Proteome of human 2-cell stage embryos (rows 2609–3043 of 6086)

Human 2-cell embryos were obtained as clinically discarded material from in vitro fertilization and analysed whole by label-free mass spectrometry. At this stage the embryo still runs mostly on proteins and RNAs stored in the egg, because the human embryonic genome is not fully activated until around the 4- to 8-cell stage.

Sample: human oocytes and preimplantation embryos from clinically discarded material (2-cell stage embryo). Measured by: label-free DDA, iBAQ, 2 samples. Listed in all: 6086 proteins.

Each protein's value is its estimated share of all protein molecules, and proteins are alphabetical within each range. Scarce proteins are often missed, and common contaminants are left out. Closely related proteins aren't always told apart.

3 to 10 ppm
AASS; ABAT; ABCB6; ACOX3; ACTR3B; ACVR1; AGAP3; AGFG1; AGPAT5; AHCYL2; AKIRIN2; ALDH5A1; ALG12; AMDHD2.
AMN1; ANAPC10; ANKRD13A; ANKRD28; ANTKMT; AOX1; AP2A2; AP3M2; AQR; ARHGAP18; ARHGAP4; ARHGEF16; ATG7; ATP11C.
BACH1; BAD; BAG2; BAIAP2; BAX; BAZ1B; BCCIP; BCKDHA; BIN1; BIRC6; BLOC1S2; BRAP; BRIX1; BTAF1.
C19orf25; C1orf198; C1orf21; CACHD1; CACNA2D2; CALB2; CALCOCO1; CAMSAP1; CAPN7; CCDC134; CCDC174; CCDC177; CCDC47; CCSER2.
CDAN1; CDC16; CDC34; CDH1; CDH3; CENPE; CHML; CHMP1A; CLUH; CNOT3; CNPY2; COL1A2; COMMD7; CPVL.
CRIPTO/CRIPTO3; CSNK1A1/CSNK1A1L; CTDNEP1; CTPS2; CTTNBP2NL; CUL4B; CUTC; CYFIP1; CYP27A1; DAP3; DAZAP1; DBNL; DCTN4; DDX28.
DDX31; DDX41; DHPS; DHRS13; DIDO1; DMAP1; DNM2; DOCK1; DPP7; DRG2; EFS; EFTUD2; EIF1B; EMC4.
ENAH; EPCAM; EPS15L1; ESRP2; ESYT1; EXOC2; EXOSC6; FAAP100; FAM111A; FAM118B; FAM124A; FAM156A; FKBP15; FNTA.
FTSJ1; FXR2; GADD45GIP1; GALNT3; GALNT4; GALNT7; GARRE1; GCA; GCC1; GGCT; GINS1; GMPR2; GNB2; GOLGA3.
GOLGA5; GOLIM4; GPN1; GPRASP3; GRAMD4; GTF2I; HABP4; HDDC3; HDHD2; HDHD5; HEBP2; HECTD1; HIF1AN; HMBOX1.
HMG20A; HNRNPM; HSD17B7; HSPA12A; HSPBAP1; HTATIP2; HTATSF1; IDE; IGBP1; IGF2BP2; INTS11; INTS13; INTS6; IPO4.
ITGB1BP1; ITPA; JMJD8; KCTD9; KDM3A; KDSR; KHSRP; KLHDC4; KLHL13; LCT; LDHD; LIN9; LMNB2; LPIN3.
LTN1; LTV1; MACC1; MAN1A2; MAP4K4; MAP4K5; MAPK12; MAPK14; MAPK3; MARCKSL1; MAZ; MBOAT1; MCM10; MCM7.
MCTS1; MCUR1; MEA1; MED15; MED23; MED4; MED8; METAP1; MEX3D; MIA3; MISP3; MON2; MRNIP; MRPL48.
MRPS18A; MRPS27; MRPS7; MRRF; MSH2; MSH3; MT-ND2; MTG2; MTM1; MTMR9; MTOR; NAB2; NBAS; NDUFAF2.
NDUFAF7; NDUFB6; NEDD1; NEPRO; NHEJ1; NIBAN2; NLE1; NME3; NMT1; NNT; NOA1; NOL10; NPLOC4; NRAS.
NT5C2; NUBP2; NUCB1; NUDCD1; NUDT16L1; NUDT21; NUP205; ORC6; OSBPL8; OTUD4; OXNAD1; PABPC4L; PAK4; PARP12.
PARVA; PCM1; PDCD6; PDK3; PDPK1/PDPK2P; PELP1; PEX5; PFAS; PHLDB1; PIK3R4; PIKFYVE; PKD1; PKP3; PLA2G3.
PLXNA1; PNPLA6; POLR3D; POLR3E; POMGNT2; PPM1A; PPP1R12A; PPT2; PQBP1; PRKAG1; PRKCQ; PRPF4; PRPF40B; PRPF8.
PRXL2B; PSIP1; PSMG1; PSMG3; PTGFRN; PUS7; PWWP2A; R3HCC1; RABGEF1; RABGGTB; RACGAP1; RAD54L; RAI14; RANGRF.
RB1CC1; RBM15; RBMX; RCCD1; RCOR2; REPS2; RFC4; RGL3; RIOX1; RIOX2; RLIG1; RPAP3; RPL27; RPS6KB1.
RRM1; SASS6; SBDS; SBNO1; SCYL2; SDCCAG8; SEC24A; SEMA6D; SERBP1; SERPINH1; SF3B6; SFT2D3; SFXN4; SHB.
SHC1; SHFL; SHROOM3; SIDT2; SLBP; SLC12A2; SLC16A1; SLC25A19; SLC26A6; SLC27A6; SLC2A1; SLC49A4; SLC7A5; SLMAP.
SMAD2; SMIM20; SMN1; SNAP23; SNIP1; SNRPA; SNUPN; SPATA20; SPIN1; SPIN4; SPNS1; SPTLC3; SQLE; SQSTM1.
SRRT; SRSF7; STAT1; STX8; SUCLG2; SUPT5H; SURF1; SVIL; SWAP70; SYNJ2; SYT1; SYT2; SYVN1; TAGLN3.
TAOK3; TAP2; TBC1D22B; TBC1D23; TBCCD1; TBPL1; TCAIM; TDP2; TENM3; TESC; TET1; TFB2M; THBS1; TLCD3A.
TLK2; TM9SF1; TMED7; TMEM168; TMEM33; TNPO3; TOR1AIP1; TPR; TRAPPC5; TRAPPC8; TRAPPC9; TRIM13; TRIM22; TRIM26.
TRIM39; TRMT10A; TRNT1; TTC38; TTC5; TTC7B; TUBB2B; TUBGCP4; U2AF2; UBAP2L; UBE2C; UBE2S; UBR2; UBR4.
UBXN1; UNC5B; UPF1; URGCP; URM1; UROD; USE1; USP3; UTP4; VAC14; VARS2; VASP; VCPKMT; VIPAS39.
VMA22; VPS13C; VPS18; VPS37B; VWA8; WASHC4; WASHC5; WASL; WDR5; WDR70; WEE1; WTAP; XAB2; XPO4.
XRN2; XXYLT1; YRDC; ZFP64; ZFYVE21; ZIC2; ZNF280C; ZNF3; ZNF446; ZNF521; ZNF697; ZNF724; ZSCAN9; ZWINT.
ZZZ3.